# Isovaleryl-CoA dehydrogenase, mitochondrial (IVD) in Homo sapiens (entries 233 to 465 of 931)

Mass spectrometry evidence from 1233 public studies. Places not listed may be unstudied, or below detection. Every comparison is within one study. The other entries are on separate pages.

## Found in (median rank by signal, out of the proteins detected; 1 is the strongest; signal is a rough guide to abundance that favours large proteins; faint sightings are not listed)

breast	#1300 of 5900 (3 studies, 1100 to 1500)
exocrine pancreas parenchyma	#830 of 2500 (1 study)
glomeruli	#1100 of 4000 (2 studies, 860 to 1200)
SK-N-BE(2) cells	#1400 of 6600 (2 studies, 1000 to 1700)
embryonic stem cells	#1400 of 7100 (6 studies, 690 to 1900)
SW620 cells	#1400 of 6700 (4 studies, 680 to 1800)
OVSAHO cells	#1200 of 5000 (1 study)
epithelium overlying fibroblastic foci	#840 of 2500 (1 study)
frontal cortex	#1000 of 3700 (5 studies, 890 to 1500)
terminal ileum	#660 of 1500 (1 study)
meningioma	#780 of 2100 (1 study)
blood platelets	#860 of 2600 (4 studies, 690 to 1500)
PSN1 cells	#1600 of 8900 (1 study)
SNU-C5 cells	#1500 of 8000 (1 study)
N/TERT-1 keratinocytes	#1400 of 6900 (1 study)
iPSC-derived dopaminergic neurons	#1600 of 8800 (1 study)
MV4-11 cells	#1400 of 6300 (6 studies, 1100 to 2300)
alveolar type 2 epithelial cells	#870 of 2600 (1 study)
HFF-1 cells (Homo sapiens with Human betaherpesvirus 5)	#1200 of 5100 (1 study)
lung tumor	#1200 of 4700 (5 studies, 1100 to 2100)
iPSC-derived midbrain progenitor cells	#1400 of 6700 (1 study)
HaCaT cells (Homo sapiens with Human alphaherpesvirus 1)	#1300 of 5800 (1 study)
air-liquid interface bronchial epithelial cultures (Homo sapiens with Rhinovirus C)	#750 of 1900 (1 study)
cervical squamous cell carcinoma cells	#1400 of 6300 (1 study)
telencephalic organoids	#1300 of 5900 (1 study)
MCF7-TR cells	#970 of 3100 (1 study)
MCF10A cells	#1300 of 6000 (8 studies, middle half 990 to 1700)
visceral adipose tissue	#820 of 2300 (3 studies, 570 to 1300)
MCF-7 cells	#1200 of 4600 (30 studies, middle half 1000 to 1400)
CD4+ T cells	#1500 of 7700 (3 studies, 900 to 3500)
cultured cancer cells	#1600 of 8300 (1 study)
CD8+ CAR-T cells	#1400 of 6400 (1 study)
muscle-tendon tissue	#960 of 3000 (1 study)
HSMM-C3 cells	#1100 of 4100 (1 study)
synovial membrane	#1500 of 7000 (1 study)
perirhinal cortex	#1200 of 4900 (1 study)
CaOV3 cells	#1200 of 5000 (1 study)
nasal epithelium ALI culture (Homo sapiens with Severe acute respiratory syndrome coronavirus 2)	#1200 of 4300 (1 study)
pelvis	#1300 of 5400 (1 study)
skeletal muscle fibers	#870 of 2400 (5 studies, 790 to 2200)
HBLAK cells	#870 of 2400 (1 study)
cardiac microtissue	#1000 of 3300 (1 study)
SK-MEL-28 cells	#1500 of 7000 (2 studies, 1200 to 1800)
entorhinal cortex	#1200 of 4800 (1 study)
iPSC-derived cardiomyocytes	#1200 of 4600 (8 studies, middle half 710 to 1600)
subcutaneous adipose tissue	#990 of 3100 (4 studies, 570 to 1300)
cerebral cortex	#1300 of 5500 (5 studies, 1000 to 1600)
sperm	#910 of 2600 (9 studies, middle half 770 to 1200)
pancreatic tumor	#1300 of 5100 (4 studies, 1000 to 2000)
trophectoderm-like cells	#1700 of 8600 (1 study)
ascending colon	#860 of 2300 (1 study)
embryoid bodies	#1500 of 7200 (1 study)
craniopharyngioma	#1100 of 3600 (1 study)
nasal epithelium ALI culture	#1200 of 4300 (1 study)
HepAD38 cells	#1200 of 4400 (1 study)
MUTZ-3 cells	#1200 of 4200 (1 study)
MM.1S cells	#1400 of 5600 (8 studies, middle half 1200 to 2000)
SF188 cells	#960 of 2800 (1 study)
D283 Med cells	#1800 of 9600 (1 study)
RD cells	#1600 of 7700 (2 studies, 1400 to 1800)
KCNR cells	#1700 of 8700 (1 study)
THP-1 cells	#1300 of 4800 (17 studies, middle half 1100 to 1600)
gingival fibroblasts (Homo sapiens with Human alphaherpesvirus 1)	#1300 of 5200 (1 study)
MEL202 R625G-DEG cells	#1600 of 7900 (1 study)
BE(2)-C cells	#1400 of 5400 (2 studies, 890 to 1800)
testis	#1400 of 5700 (1 study)
myospheres	#910 of 2500 (1 study)
MOLM-13 cells	#1400 of 5800 (3 studies, 860 to 2000)
neural stem cells	#1700 of 8400 (2 studies, 1600 to 1700)
HFFF-TERT fibroblasts	#1500 of 6900 (2 studies, 1500 to 1600)
PC-3 cells	#1500 of 6400 (9 studies, middle half 1100 to 1600)
liver sinusoidal endothelial cells	#1500 of 6800 (1 study)
placental villi (Homo sapiens with Zika virus)	#1100 of 3200 (1 study)
KG-1 cells	#1400 of 6000 (1 study)
LPS141 cells	#1500 of 6600 (1 study)
Calu-3 cells	#1600 of 7400 (2 studies, 1500 to 1700)
tumor	#1500 of 6200 (1 study)
MDA-MB-415 cells	#1200 of 4000 (1 study)
MNT-1 cells	#1400 of 5800 (2 studies, 1100 to 1800)
neural progenitor cells	#1500 of 6500 (4 studies, 1000 to 1800)
SK-N-SH cells	#1100 of 3300 (1 study)
pancreatic cancer cells	#1500 of 6300 (3 studies, 580 to 3000)
Panc-1 cells	#1500 of 6200 (6 studies, 1100 to 2100)
EOL-1 cells	#1400 of 5900 (1 study)
SW48 cells	#1100 of 3400 (1 study)
bone marrow	#1200 of 3800 (2 studies, 1100 to 1300)
induced neurons	#1500 of 5900 (5 studies, 1100 to 1700)
Caco-2 cells (Homo sapiens with Severe acute respiratory syndrome coronavirus 2)	#1400 of 5100 (4 studies, 900 to 1900)
naive T cells	#1400 of 5400 (1 study)
Ewing sarcoma cells	#1600 of 7300 (1 study)
MOLT-4 cells	#1400 of 5600 (2 studies, 1300 to 1600)
patient-derived glioblastoma cells	#1200 of 4100 (1 study)
UT-7 cells	#1500 of 5900 (1 study)
OCI-AML3 cells	#1300 of 4300 (3 studies, 700 to 1900)
HFFF-TERT fibroblasts (Homo sapiens with Vaccinia virus)	#1600 of 6900 (2 studies, 1500 to 1700)
CD4+ CAR-T cells	#1400 of 5100 (1 study)
hCMEC/D3 cells	#1400 of 5500 (2 studies, 480 to 2400)
iPSC-derived midbrain dopaminergic neurons	#1600 of 6800 (2 studies, 1400 to 1800)
UPMD2 cells	#1100 of 3200 (1 study)
UPMM3 cells	#1100 of 3200 (1 study)
H1792 cells	#1000 of 2900 (1 study)
H441 cells	#1700 of 7600 (3 studies, 1100 to 4000)
SIG-M5 cells	#1500 of 5800 (1 study)
dentate gyrus	#1400 of 4900 (1 study)
MEG-01 cells	#1700 of 7300 (2 studies, 1500 to 1800)
pancreatic ductal adenocarcinoma xenograft (Homo sapiens with Mus musculus)	#1000 of 2800 (1 study)
HEK293 cells	#1600 of 6500 (40 studies, middle half 1200 to 2100)
colorectal tumor	#1200 of 4000 (5 studies, 1000 to 1400)
KMS-34 cells	#1300 of 4700 (1 study)
NB4 cells	#1400 of 4900 (2 studies, 1000 to 1800)
CD3+ T cells	#1100 of 3100 (1 study)
middle temporal gyrus	#1100 of 3200 (1 study)
medulla oblongata	#1100 of 2900 (1 study)
bone marrow mesenchymal stromal cells	#1400 of 4800 (2 studies, 790 to 2000)
hematopoietic stem cells	#1200 of 3500 (1 study)
HEL cells	#1500 of 5500 (1 study)
U-87 MG cells	#1700 of 7400 (3 studies, 1700 to 2100)
OCI-AML5 cells	#1500 of 5900 (1 study)
MIA PaCa-2 cells	#1500 of 5600 (10 studies, middle half 1400 to 1700)
CD8+ T cells	#1000 of 2600 (3 studies, 960 to 1300)
high-grade glioma	#1200 of 3500 (2 studies, 1100 to 1200)
double-positive cells	#1500 of 5800 (1 study)
Capan-2 cells	#1400 of 4900 (1 study)
T24 cells	#1500 of 5700 (3 studies, 1100 to 2200)
monocyte-derived macrophages	#1300 of 3900 (10 studies, middle half 930 to 1600)
K029A cells	#1600 of 6600 (1 study)
T-REx-293 cells	#1700 of 7100 (2 studies)
Jurkat cells	#1600 of 6300 (16 studies, middle half 1300 to 2200)
MM6 cells	#1600 of 5900 (1 study)
skeletal muscle	#970 of 2300 (14 studies, middle half 850 to 1200)
H9 embryonic stem cells	#1400 of 4600 (1 study)
GAMG cells	#1700 of 7000 (2 studies)
glioblastoma cells	#1400 of 5000 (6 studies, 880 to 2000)
MKN45 cells	#1000 of 2400 (1 study)
cortical organoids	#1400 of 4900 (4 studies, 1100 to 1800)
intestinal organoid monolayers (Homo sapiens with microbial community)	#1600 of 6300 (1 study)
Mono-Mac-6 cells	#1600 of 6000 (1 study)
AMO-1 cells	#1300 of 3900 (2 studies, 1100 to 1500)
SH-SY5Y cells	#1800 of 7500 (12 studies, middle half 1700 to 2200)
fibroblasts (Homo sapiens with Murine respirovirus)	#1800 of 7300 (1 study)
anterior lens capsule	#1500 of 5500 (1 study)
Kasumi-1 cells	#1400 of 4500 (3 studies, 940 to 1500)
osteosarcoma cells	#1800 of 7100 (1 study)
VL-17A cells	#1600 of 6100 (1 study)
EBC-1 cells	#1800 of 7100 (1 study)
hippocampus	#1400 of 4200 (3 studies, 930 to 1700)
kidney tubular epithelial cells	#2000 of 9200 (1 study)
cholangiocytes	#1800 of 7500 (1 study)
diffuse intrinsic pontine glioma cells	#1100 of 2600 (1 study)
brainstem organoids	#1200 of 3000 (1 study)
NB1 cells	#1900 of 8300 (2 studies, 1800 to 2100)
gastric tumor tissue immune cells	#850 of 1600 (1 study)
NUGC cells	#1000 of 2200 (1 study)
HFFF2 cells (Homo sapiens with Human betaherpesvirus 5)	#1700 of 6800 (1 study)
A2780 cells	#1700 of 6100 (4 studies, 1300 to 2200)
gastric tumor tissue	#820 of 1500 (1 study)
stem cell-derived cerebral organoids	#1600 of 5600 (1 study)
DU145 cells	#1700 of 6200 (2 studies, 990 to 2400)
bone marrow mesenchymal stem cells	#1300 of 4000 (3 studies, 1200 to 2600)
SK-N-SH cells (Homo sapiens with Japanese encephalitis virus)	#1200 of 3200 (1 study)
SK-MEL-147 cells	#1900 of 8000 (1 study)
cerebellum	#1300 of 3500 (4 studies, 980 to 2000)
lymph node	#950 of 2000 (1 study)
neurons	#1600 of 5800 (1 study)
cultured breast cell line	#1800 of 6900 (1 study)
QH cells	#1300 of 3500 (1 study)
memory T cells	#1600 of 5500 (1 study)
KGN cells	#1400 of 4100 (3 studies, 1000 to 1500)
head and neck squamous cell carcinoma tumor	#2100 of 9200 (1 study)
HUVEC	#1700 of 6300 (6 studies, 1200 to 2800)
vertebra	#1600 of 5700 (1 study)
LUHMES cells	#1500 of 4700 (2 studies, 1200 to 1700)
hepatic progenitor cells	#1300 of 3400 (1 study)
iPSC-derived myoblasts	#1600 of 5700 (1 study)
NCI-H292 cells	#980 of 2000 (1 study)
THP-1 macrophages	#1400 of 4000 (10 studies, middle half 1100 to 1800)
blastocyst	#1700 of 5800 (1 study)
prostate tumor xenograft	#850 of 1500 (1 study)
OVCAR-3 cells	#2000 of 8700 (2 studies, 1700 to 2400)
pleura	#1600 of 5500 (1 study)
SK-N-SH cells (Homo sapiens with West Nile virus)	#1300 of 3200 (1 study)
patient-derived tumoroids	#1800 of 6600 (1 study)
placental villi	#1300 of 3200 (1 study)
bone marrow stromal cells	#1200 of 2800 (2 studies, 840 to 1500)
neutrophils	#1300 of 3200 (3 studies, 810 to 1800)
SNU-387 cells	#1800 of 6300 (2 studies)
renal proximal tubular epithelial cells	#1900 of 7500 (1 study)
white matter	#1200 of 3100 (4 studies, 920 to 1800)
ES-2 cells	#1600 of 4800 (1 study)
EA.hy926 cells	#2000 of 7900 (2 studies)
adipose-derived stem cells	#1200 of 3100 (1 study)
Purkinje cells	#1300 of 3400 (1 study)
metastatic tumor	#1000 of 2100 (1 study)
HEL92.1.7 cells	#1700 of 5800 (1 study)
renal proximal tubular epithelial cells (Homo sapiens with BK polyomavirus)	#1900 of 7500 (1 study)
sensorimotor cortex	#1300 of 3200 (1 study)
ABC-1 cells	#1300 of 3300 (1 study)
internal thoracic artery endothelial cells	#1200 of 3000 (1 study)
Ramos cells	#1700 of 5500 (4 studies, 490 to 2100)
WM239A cells	#1900 of 7200 (1 study)
HEK293A cells	#1500 of 4400 (1 study)
iPSC-derived neurons	#1900 of 6800 (6 studies, 1400 to 2200)
BLM cells	#2000 of 7700 (1 study)
coronary artery smooth muscle cells	#1400 of 3700 (2 studies, 800 to 2000)
AsPC-1 cells	#1400 of 4000 (3 studies, 1300 to 1600)
esophagus	#1800 of 5900 (2 studies, 780 to 2700)
colon organoids	#1300 of 3300 (3 studies, 1200 to 1300)
SW1710 cells	#1200 of 2500 (1 study)
RCC4 cells	#1800 of 6300 (1 study)
umbilical vein endothelial cells	#1800 of 5900 (3 studies, 1700 to 2400)
SUM159PT cells	#1700 of 5600 (5 studies, 1300 to 2300)
lung airway cells	#890 of 1500 (1 study)
osteoblasts	#1900 of 7100 (1 study)
RKO cells	#1700 of 5600 (8 studies, middle half 1300 to 1900)
ERα-CALUX cells	#1600 of 4700 (1 study)
HaCaT cells	#1600 of 4900 (6 studies, 1200 to 2400)
fibroblasts	#1800 of 5700 (6 studies, 710 to 2400)
OECM-1 cells	#1900 of 6700 (1 study)
451Lu cells	#1500 of 4000 (1 study)
iPSC-derived cardiomyocyte differentiation culture	#1500 of 4400 (1 study)
HCA2 fibroblasts	#1000 of 2000 (1 study)
cancer-associated fibroblasts	#1900 of 6700 (2 studies, 1700 to 2200)
gingival epithelial cells	#790 of 1100 (1 study)
pancreatic stellate cells	#1200 of 2800 (2 studies, 770 to 1700)
iPSC-derived endothelial cells	#1900 of 6700 (1 study)
RPE1 cells	#1300 of 3000 (5 studies, 750 to 1600)
bile duct	#1600 of 4600 (1 study)
hepatocyte-like cells	#1300 of 3300 (1 study)
CD4+CCR6+ T cells	#1700 of 5000 (1 study)
HFF-1 cells	#1600 of 4700 (4 studies, 1200 to 2200)
bone marrow mesenchymal progenitor cells	#1400 of 3500 (1 study)
Tig120 fibroblasts	#1400 of 3500 (1 study)
monocytes	#1300 of 2900 (4 studies, 650 to 1700)